Title: EIF2B1 Eukaryotic translation initiation factor 2B subunit alpha in Chlorocebus sabaeus [A0A0D9S538]

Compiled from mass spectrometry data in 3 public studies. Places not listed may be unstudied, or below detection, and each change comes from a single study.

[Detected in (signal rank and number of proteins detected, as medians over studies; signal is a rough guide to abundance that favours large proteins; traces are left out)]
Vero E6 cells	no. 420 of 5100 (2 studies, 280 to 570)
Vero E6 cells (Chlorocebus sabaeus with Severe acute respiratory syndrome coronavirus 2)	no. 460 of 5200 (2 studies, 440 to 480)
COS-7 cells	no. 2000 of 7900 (1 study)